== Slc2a3 (Solute carrier family 2, facilitated glucose transporter member 3) in Mus musculus ==

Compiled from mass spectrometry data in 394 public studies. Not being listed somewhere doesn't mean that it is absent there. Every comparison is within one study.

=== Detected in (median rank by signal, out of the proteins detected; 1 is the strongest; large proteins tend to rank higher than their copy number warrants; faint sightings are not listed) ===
  sperm | rank 10 of 4200 (3 studies, 8 to 95)
  round spermatids | rank 52 of 6100 (2 studies, 45 to 58)
  testis | rank 130 of 5200 (9 studies, middle half 88 to 210)
  embryo | rank 260 of 5700 (1 study)
  posterior presomitic mesoderm | rank 300 of 7400 (1 study)
  blood myeloid cells | rank 280 of 6000 (1 study)
  Hoxb8-derived neutrophils | rank 230 of 3900 (1 study)
  cultured hippocampal neurons | rank 420 of 4400 (1 study)
  bone marrow neutrophils | rank 390 of 3700 (4 studies, 160 to 770)
  activated splenocytes | rank 480 of 5000 (1 study)
  CGR8 cells | rank 540 of 6000 (1 study)
  blastocyst | rank 470 of 4300 (4 studies, 190 to 1300)
  anterior presomitic mesoderm | rank 630 of 7500 (1 study)
  hippocampal neurons | rank 630 of 7300 (2 studies, 230 to 1000)
  corpus callosum | rank 550 of 5100 (2 studies, 500 to 600)
  hypothalamus | rank 560 of 5000 (8 studies, middle half 540 to 660)
  head | rank 640 of 5800 (1 study)
  thalamus | rank 610 of 5200 (2 studies, 410 to 810)
  medial prefrontal cortex | rank 420 of 2400 (1 study)
  embryonic stem cells | rank 640 of 4900 (25 studies, middle half 420 to 900)
  somites | rank 790 of 7500 (1 study)
  gastruloids | rank 650 of 5000 (1 study)
  Th17 cells | rank 670 of 4600 (2 studies, 660 to 680)
  caudate putamen | rank 390 of 1500 (1 study)
  calvaria | rank 710 of 4600 (1 study)
  medial forebrain bundle | rank 420 of 1500 (1 study)
  MH22a cells | rank 880 of 6300 (1 study)
  activated T cells | rank 540 of 2300 (1 study)
  mixed forebrain culture | rank 660 of 3300 (1 study)
  primary neurons | rank 1100 of 9200 (1 study)
  hippocampus | rank 750 of 4100 (45 studies, middle half 590 to 980)
  pluripotent stem cells | rank 990 of 7000 (1 study)
  cortex | rank 690 of 3400 (4 studies, 400 to 930)
  ventral tegmental area | rank 680 of 3200 (1 study)
  cytotoxic T cells | rank 980 of 6600 (5 studies, 540 to 1400)
  cerebral cortex | rank 830 of 4500 (15 studies, middle half 580 to 1300)
  γδT17 cells | rank 970 of 6100 (1 study)
  monocytic MDSCs | rank 540 of 1900 (1 study)
  retinal progenitor cells | rank 870 of 4700 (1 study)
  ventral mesencephalon | rank 490 of 1500 (1 study)
  nucleus accumbens | rank 530 of 1700 (4 studies, 380 to 590)
  striatum | rank 900 of 4900 (8 studies, middle half 600 to 1100)
  bone marrow | rank 1000 of 6200 (3 studies, 1000 to 1400)
  brainstem | rank 750 of 3300 (1 study)
  lung neutrophils | rank 840 of 4000 (2 studies, 410 to 1300)
  brain | rank 890 of 4400 (45 studies, middle half 500 to 1200)
  frontal cortex | rank 760 of 2800 (2 studies, 600 to 910)
  Neuro-2a cells | rank 1000 of 5200 (4 studies, 700 to 1200)
  forearm bone | rank 1200 of 6400 (1 study)
  circle of Willis | rank 950 of 4000 (1 study)
  prefrontal cortex | rank 1100 of 5600 (4 studies, 670 to 1700)
  dentate gyrus | rank 960 of 3800 (2 studies, 690 to 1200)
  synovial fluid | rank 720 of 2000 (1 study)
  femur | rank 1300 of 6200 (1 study)
  blood basophils | rank 1000 of 3700 (1 study)
  pelvis | rank 1300 of 6100 (1 study)
  fetal liver HSPCs | rank 1100 of 3800 (1 study)
  lymph node T cells | rank 1500 of 7000 (1 study)
  lineage-negative bone marrow cells | rank 1100 of 4000 (1 study)
  hippocampal CA pyramidal cell layer | rank 1100 of 3800 (1 study)
  Ba/F3 cells | rank 1300 of 4900 (3 studies, 320 to 1600)
  retina | rank 1200 of 4400 (13 studies, middle half 1000 to 1300)
  neural retina | rank 1500 of 6200 (2 studies, 1400 to 1600)
  Th2 cells | rank 1700 of 7200 (2 studies, 610 to 2800)
  spinal cord | rank 1200 of 3400 (4 studies, 780 to 1800)
  cerebellum | rank 1300 of 3600 (9 studies, middle half 1000 to 1600)
  dentate gyrus granule cell layer | rank 1400 of 3700 (1 study)
  spleen | rank 1900 of 6600 (11 studies, middle half 1600 to 3100)
  hippocampal graft (Homo sapiens with Mus musculus) | rank 2000 of 7600 (1 study)
  mast cells | rank 1900 of 6600 (1 study)
  olfactory bulb | rank 1400 of 3200 (2 studies, 840 to 1900)
  forebrain | rank 1700 of 4700 (2 studies, 1000 to 2400)
  muscle | rank 1500 of 3500 (1 study)
  cortical neurons | rank 1800 of 5400 (6 studies, 680 to 2900)
  hippocampal slice culture | rank 1100 of 1800 (1 study)
  CD8+ T cells | rank 2100 of 6700 (13 studies, middle half 1500 to 3800)
  spermatocytes | rank 2200 of 7000 (1 study)
  cortico-hippocampal neurons | rank 1700 of 3800 (1 study)
  natural killer cells | rank 1800 of 4600 (2 studies, 970 to 2700)
  T cells | rank 2200 of 6800 (2 studies, 1000 to 3500)
  morula | rank 1600 of 3300 (1 study)
  motor cortex | rank 1300 of 2100 (1 study)
  CD4+ T cells | rank 2500 of 7100 (6 studies, 780 to 5000)
  Purkinje cells | rank 1600 of 2600 (1 study)
  nucleus pulposus | rank 2100 of 4300 (1 study)
  splenic red pulp macrophages | rank 2700 of 6400 (1 study)
  cardiac outflow tract | rank 2800 of 6200 (1 study)
  lung fibroblasts | rank 3000 of 7100 (1 study)
  lung | rank 3100 of 7000 (9 studies, middle half 2900 to 4000)
  bone marrow-derived dendritic cells | rank 2100 of 3200 (1 study)
  forebrain excitatory neurons | rank 2600 of 4700 (1 study)
  sciatic nerve | rank 3200 of 7000 (3 studies, 3100 to 3400)
  heart | rank 2700 of 4800 (3 studies, 2100 to 4000)
  neural stem cells | rank 3100 of 6000 (2 studies, 350 to 5800)
  T-cell blasts | rank 2700 of 4100 (1 study)
  preosteoclasts | rank 3200 of 5600 (1 study)
  midbrain | rank 3200 of 5100 (1 study)
  microglia | rank 3800 of 7300 (2 studies, 3400 to 4300)
  hematopoietic progenitor cells | rank 3800 of 6600 (1 study)
  cardiomyocytes | rank 3500 of 5500 (1 study)
  thoracic aorta | rank 4200 of 7900 (1 study)
  B16-F10 cells | rank 4100 of 7400 (1 study)
  brain endothelial cells | rank 3800 of 6400 (2 studies, 3600 to 4100)
  right atrium | rank 3600 of 5500 (1 study)
  astrocytes | rank 4000 of 6200 (1 study)
  embryo head | rank 4400 of 7400 (1 study)
  large intestine | rank 4600 of 7300 (1 study)
  dorsal root ganglion | rank 4800 of 7900 (3 studies, 3200 to 5200)
  stomach | rank 4800 of 7700 (2 studies, 4800 to 4900)
  bone marrow-derived macrophages | rank 4900 of 7800 (1 study)
  jejunum | rank 4900 of 7600 (2 studies, 3700 to 6200)
  thymus | rank 5100 of 7900 (2 studies, 4900 to 5300)
  colon | rank 5400 of 8800 (3 studies, 4300 to 6400)
  kidney glomerulus | rank 6000 of 8800 (1 study)

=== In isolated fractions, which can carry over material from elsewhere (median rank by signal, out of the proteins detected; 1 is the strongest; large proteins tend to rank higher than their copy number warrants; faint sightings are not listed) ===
  testis, extracellular vesicles | rank 1 of 500 (1 study)
  embryonic stem cells, cell surface | rank 6 of 1000 (1 study)
  cytotoxic T cells, extracellular vesicles | rank 42 of 1500 (1 study)
  cortical neuron neurites, neurites | rank 240 of 4500 (1 study)
  M1 myeloid leukemia cells, cell surface | rank 110 of 800 (1 study)
  blood serum, extracellular vesicles (Mus musculus with Leishmania infantum) | rank 65 of 280 (1 study)
  blood plasma, extracellular vesicles | rank 100 of 670 (1 study)
  embryonic stem cells, nuclear extract | rank 250 of 3800 (1 study)
  brain and spinal cord, myelin | rank 310 of 4400 (1 study)
  prefrontal cortex, synaptic membranes | rank 280 of 3100 (1 study)
  striatum, synaptosomes | rank 440 of 7800 (1 study)
  hippocampus, synaptic membranes | rank 280 of 2900 (1 study)
  brain, mitochondria | rank 230 of 1900 (1 study)
  frontal cortex, synaptosomes | rank 280 of 2800 (1 study)
  brain, extracellular vesicles | rank 220 of 1700 (4 studies, 130 to 340)
  striatum, synaptic membranes | rank 280 of 2700 (2 studies, 260 to 310)
  hippocampus, synaptosomes | rank 400 of 4800 (5 studies, 340 to 750)
  hippocampus, P2 membrane fraction | rank 340 of 2900 (1 study)
  cerebral cortex, synaptosomes | rank 500 of 6400 (2 studies, 390 to 620)
  striatum synaptosomes, synaptosomes | rank 330 of 2500 (1 study)
  cerebellum, synaptic membranes | rank 360 of 3000 (1 study)
  cerebellar neurons, axons | rank 220 of 1100 (1 study)
  T-cell blasts, T-cell immunological synaptosomes | rank 390 of 3300 (1 study)
  cortical neuron soma, soma | rank 530 of 5800 (1 study)
  testis, 80S ribosomes | rank 260 of 1400 (1 study)
  stem cells, chromatin | rank 460 of 4300 (1 study)
  bone marrow neutrophils, neutrophil extracellular traps | rank 520 of 4600 (1 study)
  striatum, extracellular vesicles | rank 210 of 790 (1 study)
  brain, synaptosomes | rank 320 of 1800 (1 study)
  retina, membranes | rank 390 of 2600 (2 studies, 320 to 470)
  bone marrow neutrophils, neutrophil extracellular traps (Mus musculus with SFTS virus) | rank 540 of 4200 (1 study)
  synaptosomes | rank 410 of 2300 (2 studies, 300 to 510)
  brain, membranes | rank 530 of 3900 (3 studies, 340 to 670)
  cerebral cortex, synaptoneurosomes | rank 630 of 5500 (2 studies, 380 to 890)
  forebrain, integral membranes | rank 380 of 1900 (1 study)
  placenta, extracellular vesicles | rank 300 of 1200 (1 study)
  brain, myelin | rank 340 of 1300 (2 studies, 270 to 400)
  spleen, integral membranes | rank 440 of 2200 (1 study)
  cerebral cortex, cytosol | rank 940 of 8200 (1 study)
  embryonic stem cells, cytosol | rank 600 of 3300 (1 study)
  brain, synaptic vesicles | rank 610 of 3100 (1 study)
  hippocampus, autophagic vesicles | rank 470 of 1800 (1 study)
  heart, mitochondria | rank 520 of 2000 (1 study)
  embryonic stem cells, mitotic chromosomes | rank 660 of 3100 (1 study)
  embryonic stem cells, nucleus | rank 890 of 5400 (2 studies, 760 to 1000)
  brain, synaptoneurosomes | rank 840 of 4300 (1 study)
  hippocampus, cytosol | rank 1200 of 7800 (1 study)
  hippocampus, FACS-sorted mossy fiber synaptosomes | rank 700 of 2400 (1 study)
  E0771 LM2 cells, plasma membrane | rank 860 of 3300 (1 study)
  pluripotent stem cells, chromatin | rank 1100 of 5600 (1 study)
  T-cell blasts, exosomes | rank 920 of 3100 (1 study)
  bone marrow, membranes | rank 2200 of 8500 (1 study)

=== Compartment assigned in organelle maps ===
  plasma membrane | E14TG2a cells

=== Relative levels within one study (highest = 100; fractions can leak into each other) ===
  brain 100, liver 9, kidney 5
  lung 100, spleen 31
  blastocyst 100, late 2-cell embryo 13, morula 11, 4-cell embryo 11, down to late 1-cell embryo 7
  brain 100, liver 7, kidney 7
  brain 100, bone marrow 26, spleen 25, lung 8, down to subcutaneous white adipose tissue 2
  dorsal spinal cord 100, sciatic nerve 15, dorsal root ganglion 7, paw skin 5
  posterior presomitic mesoderm 100, anterior presomitic mesoderm 45, somites 35

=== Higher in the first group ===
  TLR9 ligand added vs none, in wild-type B cells stimulated with anti-IgM and anti-CD40, in splenic CD23+ B cells from mice, purified and stimulated in vitro: 1.6x (n=4)
  TLR9 ligand added vs none, in Rock1 knockout B cells stimulated with anti-IgM and anti-CD40, in splenic CD23+ B cells from mice, purified and stimulated in vitro: 1.7x (n=4)
  anti-CD40 (40 h) vs naive, in B cells purified from lymph nodes of adult C57BL/6 mice: 1.8x (n=3)
  anti-IgM + anti-CD40 (40 h) vs naive, in B cells purified from lymph nodes of adult C57BL/6 mice: 3.3x (n=3)
  anti-IgM + anti-CD40 + IL-4 (40 h) vs naive, in B cells purified from lymph nodes of adult C57BL/6 mice: 6.8x (n=3)
  anti-IgM + IL-4 (40 h) vs naive, in B cells purified from lymph nodes of adult C57BL/6 mice: 3x (n=3)
  blastocyst vs full-grown oocyte, in blastocysts from C57BL/6J female x PWK/PhJ male mice, cultured in vitro from 8-cell embryos vs full-grown oocytes of C57BL/6J female mice: quantified only in Blastocyst (n=2)
  mTOR inhibitor (5 days) vs normal E4.5, in single pre-implantation mouse embryos: 2.2x (n=4)
  4 weeks vs 1 week of age, in brain of C57BL/6J mice: 3.2x (n=9)
  CD3/CD28 stimulation for 48 h vs not stimulated, Foxk1 knockout, in CD8+ T cells from wild-type mice: 1.8x (n=4)
  2i + LIF medium vs serum + LIF medium, in 46C mouse embryonic stem cells: 1.8x (n=2)
  CCl4 vs olive oil control, in liver of male C57BL/6 mice: 1.4x (n=3)
  450 mOsm/l medium vs 350 mOsm/l control, both at 37 °C, in quiescent primary lung fibroblasts from mice, grown to confluence in culture: 1.6x (n=2)
  IL-4 vs untreated, in cultured primary mouse mast cells: 1.6x (n=4)
  IgE and IL-4 vs untreated, in cultured primary mouse mast cells: 2x (n=4)
  IL-4 and IL-33 vs untreated, in cultured primary mouse mast cells: 1.9x (n=4)
  IgE, IL-4 and IL-33 vs untreated, in cultured primary mouse mast cells: 2.1x (n=4)
  monocytic MDSC vs TAM, in purified monocytic myeloid-derived suppressor cells differentiated ex vivo from bone marrow of C57BL/6 mice vs ex vivo differentiated bone marrow-derived myeloid cells of C57BL/6 mice cultured in B16F0-MCSF conditioned medium: 12x (n=3)
  cerulein-induced acute pancreatitis vs sham, in pancreas of mice: 1.6x (n=6)
  imiquimod with vehicle gel vs vehicle gel only, in back skin of adult mice: 6.5x (n=6)
  zygotene vs leptotene spermatocytes, in sorted male germ cells from mouse testis: 1.6x (n=3)
  early pachytene vs zygotene spermatocytes, in sorted male germ cells from mouse testis: 1.6x (n=3)
  early diplotene vs late pachytene spermatocytes, in sorted male germ cells from mouse testis: 2.1x (n=3)
  4 weeks vs 1 week of age, in spleen of C57BL/6J mice: 1.7x (n=10)
  hypoxia vs normoxia, wild type, in murine T cells: 3.8x (n=4)

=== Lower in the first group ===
  obese vs lean mice, SEC-isolated AdEVs, in adipocyte-derived extracellular vesicles from epididymal white adipose tissue of male C57BL/6J mice, isolated by size-exclusion chromatography: quantified only in lean SEC (n=4)
  quizartinib (24 h) vs untreated, in mouse Ba/F3 cells expressing FLT3-ITD with the insertion in the tyrosine kinase domain: 1.8x (n=4)
  FOXO inhibitor vs none, both under mTOR inhibitor for 5 days, in single pre-implantation mouse embryos: 1.8x (n=4)
  Compound 27 Elovl1 inhibitor (5 days) vs vehicle, in cytoplasmic fraction of bone marrow cells from INR leukemic mice co-cultured with bone marrow endothelial cells: 1.9x (n=3)
  Compound 27 Elovl1 inhibitor (7 days) vs vehicle, in membrane fraction of bone marrow cells from INR leukemic mice co-cultured with bone marrow endothelial cells: 3.1x (n=3)
  CD3/CD28 activation for 24 h vs non-stimulated, empty vector, in primary CD4+ T cells from mice transduced with an empty vector: 1.7x (n=4)
  CD3/CD28 activation for 48 h vs non-stimulated, empty vector, in primary CD4+ T cells from mice transduced with an empty vector: 2x (n=4)
  PD184352 (2 uM) vs no inhibitor, both GP33-stimulated for 24 h, in CD8 T cells sorted from lymph nodes of P14 TCR-transgenic mice after in vitro peptide stimulation: 3.4x (n=3)
  NAE1 knockout vs wild type, in activated CD8+ T cells from mice: 15x (n=4)
  MLN4924 vs untreated wild type, in activated CD8+ T cells from mice: 2.5x (n=4)
  Ant2 knockout vs wild type, in CD8 T cells from spleen of mice: quantified only in Wild type (n=5)
  late G1 (high phospho-Rb) vs G0/early G1 (low phospho-Rb), in activated OT-1 CD8 T cells expanded in culture from mouse lymph nodes, fixed and sorted by cell cycle phase: 1.5x (n=3)
  insulin glargine vs vehicle, in Atm knockout, in cerebellum of adult mice: 2x (n=3)
  Usp30 knockout vs wild type, IL-2 maintained, in in vitro activated cytotoxic T lymphocytes from mouse, maintained in IL-2: 2.8x (n=4)
  Usp30 knockout vs wild type, both restimulated with anti-CD3 for 4.5 h, in in vitro activated cytotoxic T lymphocytes from mouse, maintained in IL-2: 2.7x (n=4)
  Usp30 knockout vs wild type, both restimulated with anti-CD3 for 4.5 h plus cycloheximide, in in vitro activated cytotoxic T lymphocytes from mouse, maintained in IL-2: 2.9x (n=4)
  24 h of epiblast-like cell induction vs untreated, in mouse embryonic stem cells (E14TG2a) differentiated towards epiblast-like cells: 2.1x (n=4)
  48 h of epiblast-like cell induction vs untreated, in mouse embryonic stem cells (E14TG2a) differentiated towards epiblast-like cells: 15x (n=4)
  72 h of epiblast-like cell induction vs untreated, in mouse embryonic stem cells (E14TG2a) differentiated towards epiblast-like cells: 7.1x (n=4)
  serum/LIF steady state vs 2iL ground state, in mouse E14Tg2a embryonic stem cells: 2.3x (n=3)
  epiblast-like stem cells (72 h) vs 2iL ground state, in mouse E14Tg2a embryonic stem cells: 4.9x (n=3)
  2iL to serum/LIF for 1 day vs 2iL, in mouse E14Tg2a embryonic stem cells: 2.6x (n=3)
  2iL to serum/LIF for 3 days vs 2iL, in mouse E14Tg2a embryonic stem cells: 3.6x (n=3); this study has 2 more such comparisons
  XO vs XX wild type, in female 1.8 XX mouse embryonic stem cells: 1.5x (n=6)
  dTAG degrader (6 h) vs control, in acid-extracted histone fraction of Hdac1/2-deleted mouse embryonic stem cells expressing HDAC1-FKBP12(F36V): 3.7x (n=4)
  epiblast-like cells (48 h differentiation) vs naive embryonic stem cells, both wild type, in epiblast-like cells differentiated for 48 h from mouse J1 embryonic stem cells vs naive mouse J1 embryonic stem cells cultured in 2i/LIF: 6.3x (n=3)
  48 h vs 0 h, in mouse embryonic stem cell-derived gastruloids: 4.8x (n=3)
  72 h vs 0 h, in mouse embryonic stem cell-derived gastruloids: 4.2x (n=3)
  96 h vs 0 h, in mouse embryonic stem cell-derived gastruloids: 1.6x (n=3)
  120 h vs 0 h, in mouse embryonic stem cell-derived gastruloids: 1.5x (n=3)
  hepatocyte Tsc1 knockout vs wild type, in livers of adult female mice after 24 h fasting: 1.6x (n=4)
  hepatocyte Tsc1 knockout with RagA GTP vs wild type, in livers of adult female mice after 24 h fasting: 1.5x (n=4)
  bleomycin-induced fibrosis at day 28 vs healthy day 0, in lung tissue of mice: 1.6x (n=4)
  bleomycin (21 days) vs PBS, in wild type, in lung of adult C57BL/6J mice: 1.4x (n=3)
  tirapazamine-resistant subline (kept in 5 µM tirapazamine) vs parental line, in mouse MH22a hepatoma cells: 3.9x (n=3)
  Mettl9 knockout vs wild type, in neural stem cells differentiated in culture from mouse E14 embryonic stem cells: 2.6x (n=3)
  Psmb7 knockout vs ROSA control knockout, untreated, in RAW264.7-Dox-Cas9 mouse macrophage cells with Cas9 induced by doxycycline: 1.8x (n=3)
  Psmb7 knockout vs ROSA control knockout, both stimulated with LPS, in RAW264.7-Dox-Cas9 mouse macrophage cells with Cas9 induced by doxycycline: 1.5x (n=3)
  zileuton vs vehicle gel, both with imiquimod, in back skin of adult mice: 2.3x (n=6)
  cligosiban vs vehicle gel, both with imiquimod, in back skin of adult mice: 3.6x (n=6)
  anti-IL-17RA antibody vs vehicle gel, both with imiquimod, in back skin of adult mice: 3.7x (n=6)
  Tmem232 knockout vs wild type, in sperm from the cauda epididymis of 8-week-old male mice: 2.1x (n=3)
  retinoic acid (36 h) vs untreated, in in vitro cultured undifferentiated spermatogonia from mouse testis: 1.5x (n=3)
  smooth muscle-specific LRP1 knockout vs wild type, in superior mesenteric artery of 14-week-old mice: 1.7x (n=4)
  human aromatase overexpression (AROM+) vs wild type, in testis of 11-month-old male mice: 3x (n=3)
  Mov10l1 conditional knockout vs littermate control, in testes of adult mice: 2.2x (n=5)
  NHWD870 (4 mg/kg, 3 weeks) vs untreated, in testis of six-week-old male C57 mice: 1.7x (n=3)

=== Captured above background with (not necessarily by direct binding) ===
  astrocyte TurboID endfoot pull-down vs tdTomato control pull-down, both LPS-injected, in streptavidin pull-downs of biotinylated proteins from isolated cortical blood vessels of adult mice with astrocyte-specific AAV expression: 2.7x (n=3)
  CD5-OST pull-down vs wild-type control pull-down, anti-CD3 and anti-CD4 stimulation for 30 s, in Strep-Tactin pull-downs from short-term expanded primary CD4+ T cells of mice: 4.2x (n=3)
  CD2-OST pull-down vs untagged wild-type control, non-stimulated, in Strep-Tactin pull-downs from primary CD4+ T cells of mice: quantified only in CD2-OST unstimulated (n=3)
  EU-labelled vs no-EU control, 0 h of NANOG degradation, in EU-RNA click-chemistry pull-downs from mouse embryonic stem cells: quantified only in EU 0 h (n=3)
  EU-labelled vs no-EU control, 2 h of NANOG degradation, in EU-RNA click-chemistry pull-downs from mouse embryonic stem cells: quantified only in EU 2 h (n=3)
  ASZ1 pull-down vs IgG control, in anti-IgG and anti-ASZ1 immunoprecipitates from adult wild-type mouse testis: quantified only in ASZ1 IP (n=2)

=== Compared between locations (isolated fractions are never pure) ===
  brain capillary fraction vs whole brain lysate, in Mus musculus: 3.7x lower (n=4)
  isolated brain endothelial cells vs full brain tissue, in Mus musculus: 17x lower (n=4)
  dorsal spinal cord vs dorsal root ganglia, in Mus musculus: 14x higher (n=6)
  BFP-positive vs reporter-negative cells, in FACS-sorted cells from mouse embryonic stem cell-derived gastruloids: 1.6x higher (n=3)
  RFP-positive vs reporter-negative cells, in FACS-sorted cells from mouse embryonic stem cell-derived gastruloids: 3.1x higher (n=3)
  kidney vs brain, in Mus musculus: 21x lower (n=2)
  kidney vs brain, in Mus musculus: 16x lower (n=2)
  liver vs brain, in Mus musculus: 11x lower (n=2)
  liver vs brain, in Mus musculus: 15x lower (n=2)
  lung vs kidney, in Mus musculus: quantified only in lung (n=3)
  lung vs liver, ZT7, in Mus musculus nuclear extract: quantified only in Lung ZT7 (n=3)
  lung vs liver, ZT10, in Mus musculus nuclear extract: quantified only in Lung ZT10 (n=3)
  pDC vs cDC1, in Mus musculus: 1.8x higher (n=4)
  posterior PSM vs anterior PSM, in Mus musculus: 2.2x higher (n=3)
  TIS vs parental cell lysate, in Mus musculus T-cell blasts: 41x higher (n=3)
  exosomes vs parental cell lysate, in Mus musculus T-cell blasts: 14x higher (n=3)
  TIS vs parental cell lysate, in Mus musculus T-cell blasts: 19x higher (n=3)
  exosomes vs parental cell lysate, in Mus musculus T-cell blasts: 25x higher (n=3)
  CD8+ vs CD4+ T-cell blast lysate, in Mus musculus T-cell blasts: 1.9x higher (n=3)
  thymus vs spleen, in Mus musculus: quantified only in spleen (n=3)

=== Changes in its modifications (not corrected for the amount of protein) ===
  S471 phosphorylation (P32037): JAK2 V617F vs wild-type JAK2, both untreated, in mouse Ba/F3 pro-B cells expressing JAK2: 2.1x lower (n=4)
  S471 phosphorylation (P32037): pilocarpine-induced status epilepticus vs mock treatment, both 4 h after, diazepam given to both, in hippocampus of adult male C57BL/6N mice: 1.5x higher (n=4)
  S482 phosphorylation (P32037): Ybx1 shRNA knockdown vs non-targeting shRNA, in mouse Ba/F3 pro-B cells expressing JAK2 V617F: 1.9x lower (n=4)
  S482 phosphorylation (P32037): 24 h of epiblast-like cell induction vs untreated, in mouse embryonic stem cells (E14TG2a) differentiated towards epiblast-like cells: 4.6x lower (n=4)
  S482 phosphorylation (P32037): 72 h of epiblast-like cell induction vs untreated, in mouse embryonic stem cells (E14TG2a) differentiated towards epiblast-like cells: quantified only in 0 min (n=4)
  S482 phosphorylation (P32037): etoposide (0.5 µM, 4 h) vs untreated, in mouse embryonic stem cells grown in SILAC medium: 2.9x higher (n=2)
  S482 phosphorylation (UID42478): 1 Gy X-rays vs unirradiated, 4 h after irradiation, in mouse IB10 embryonic stem cells: 1.8x higher (n=6)